**PER16, Peroxidase 16 in Arabidopsis thaliana**

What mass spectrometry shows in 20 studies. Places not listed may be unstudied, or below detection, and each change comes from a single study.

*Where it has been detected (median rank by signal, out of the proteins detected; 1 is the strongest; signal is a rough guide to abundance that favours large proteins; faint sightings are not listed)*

root; no. 720 of 4800 (7 studies, 440 to 1300)
seedling; no. 1700 of 4700 (11 studies, middle half 1400 to 2500)
seedling (Arabidopsis thaliana with Actinacidiphila cocklensis); no. 1400 of 2400 (1 study)
seedling (Arabidopsis thaliana with Actinacidiphila bryophytorum); no. 1600 of 2400 (1 study)
shoot; no. 3200 of 6100 (2 studies, 2700 to 3700)

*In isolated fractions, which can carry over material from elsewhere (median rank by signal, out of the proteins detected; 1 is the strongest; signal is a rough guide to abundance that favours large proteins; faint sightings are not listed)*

root, plasma membrane; no. 560 of 4800 (1 study)

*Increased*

roots of Arabidopsis thaliana seedlings | G. diazotrophicus PAL5 volatiles (21 days) vs no volatiles | 1.6× (n=3)
whole seedlings of Arabidopsis thaliana Col-0 grown 3 days in the dark | 24 h white light vs 0 h (etiolated) | 3.9× (n=3)
whole seedlings of Arabidopsis thaliana Col-0 grown 3 days in the dark | 48 h white light vs 0 h (etiolated) | 8.1× (n=3)
whole seedlings of Arabidopsis thaliana Col-0 grown 3 days in the dark | 72 h white light vs 0 h (etiolated) | 8.3× (n=3)
whole seedlings of Arabidopsis thaliana Col-0 grown 3 days in the dark | 96 h white light vs 0 h (etiolated) | 9× (n=3)
3-day-old Arabidopsis thaliana seedlings | heterozygous uS10c deletion vs wild type | quantified only in uS10c het (n=3)

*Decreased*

seedlings of Arabidopsis thaliana Col-0 | 150 mM NaCl for 2 days vs untreated, in Col-0 | 4.6× (n=3)
shoots of 15-day-old Arabidopsis thaliana seedlings | ctu2 mutant vs wild type | 1.7× (n=6)
Arabidopsis thaliana plants | nitrogen starvation vs control with nitrogen, in atg5 knockout | 3.1× (n=4)
Arabidopsis thaliana plants | nitrogen starvation vs control with nitrogen, in atg7 knockout | 2.9× (n=4)
Arabidopsis thaliana plants | nitrogen starvation vs control with nitrogen, in atg8 nine-gene mutant | 3.4× (n=4)